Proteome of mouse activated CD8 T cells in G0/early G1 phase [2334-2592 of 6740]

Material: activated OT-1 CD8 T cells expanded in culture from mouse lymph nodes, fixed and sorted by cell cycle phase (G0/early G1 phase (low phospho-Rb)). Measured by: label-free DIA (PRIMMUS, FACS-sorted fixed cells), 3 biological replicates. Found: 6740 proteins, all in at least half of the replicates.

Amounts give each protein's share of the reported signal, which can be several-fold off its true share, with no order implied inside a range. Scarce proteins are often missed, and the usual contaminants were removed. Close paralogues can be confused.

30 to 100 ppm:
Adam10; Adam17; Aldh16a1; Anapc1; Anapc4; Ank3; Ap3m1; Apaf1; Arfip1; Ash2l; Atad1; Atf7ip; Atg3; Atp6v0d1; Atp6v1c1; Bacc1.
Baz1a; Bcl2l11; Bicd2; Bst2; Calu; Camk4; Carnmt1; Casp1; Ccnk; Ccs; Cct6b; Cd37; Cdc40; Cdca8; Cers5; Cetn2.
Chtf18; Cip2a; Clptm1; Cltb; Cnot10; Cnp; Cog5; Copg2; Cox7b; Csnk1d; Csnk1g1; Ctcf; Ctdspl2; Ctnnd1; Ctsb; Cyria.
Cyth1; Czib; Dap3; Dcp1a; Ddx50; Ddx52; Decr1; Dlg1; Dnaaf5; Dnmt3a; Dtx3l; Dynlrb1; Ecd; Eea1; Eefsec; Ehd3.
Eif4enif1; Eif4g3; Eipr1; Elac2; Emc2; Endod1; Eno3; Esf1; Exosc7; Fam177a1; Fam50a; Fbxo22; Fcer1g; Fis1; Foxk1; Fyb1.
Gimap5; Glo1; Gmds; Gnl1; Golga3; Golga5; Gorasp2; Gpsm3; Gtf2e1; Hexb; Hirip3; Hnrnpll; Hspa4l; Hypk; Ier3ip1; Ifi204.
Ilvbl; Ints10; Ints11; Ints14; Ints3; Ints5; Ints8; Itm2b; Kat7; Kntc1; Kpna6; Lag3; Lamp1; Lamtor3; Lancl1; Ldb1.
Lsg1; Lsm8; Lzic; Mad1l1; Map2k4; Mdp1; Med17; Mia3; Midn; Morf4l2; Mre11; Mrpl15; Mrpl17; Mrpl20; Mrpl23; Mrpl38.
Mrpl39; Mrps23; Mrps28; Mrps30; Mrps6; Mvd; Nacc1; Ncapg2; Ncbp3; Nckap1; Ncoa4; Ndrg3; Ndufs7; Nelfb; Nelfe; Nexn.
Nfkb2; Nfkbib; Nle1; Nol12; Nrbp1; Nt5c2; Nudcd3; Opa1; Otulin; Pdxdc1; Pepd; Pex14; Pfkm; Pgrmc2; Phax; Pigt.
Pik3c3; Pin4; Poglut2; Pold3; Pole3; Polr1d; Polr1f; Ppil4; Ppm1b; Ppp1r10; Ppp4r2; Ppp5c; Ppwd1; Prmt3; Prrc1; Psme3ip1.
Pum1; Rabggtb; Ranbp9; Rap1gds1; Rasa3; Rbbp5; Rbm19; Rbm34; Rbm4; Rfx1; Rrp15; Safb2; Sbf1; Scaf8; Sdad1; Sdcbp.
Sec13; Sec16a; Serf2; Setd3; Setd4; Sh3bgrl; Shc1; Shcbp1; Skic3; Slc25a1; Slc25a24; Slc66a3; Sltm; Sms; Snrnp27; Sptlc1.
Sptlc2; Stag1; Steep1; Strn; Sts; Syf2; Syne3; Tbca; Tbce; Tbrg4; Thoc5; Thoc6; Tiprl; Tlk2; Tmed8; Tmem209.
Tnpo3; Toe1; Tp53bp1; Trmt1; Tsc22d4; Ttc1; Ttc12; Tut7; Txndc12; Txndc5; Txnl4a; Ube2g2; Ube2j1; Ubfd1; Unc119b; Unc13d.
Unc45a; Utp11; Vac14; Vamp7; Vat1; Vrk2; Vsir; Wapl; Wdhd1; Wdr26; Wiz; Xaf1; Xdh; Yju2b; Zdbf2; Zmiz2.
Znf326; Znf638; Zw10.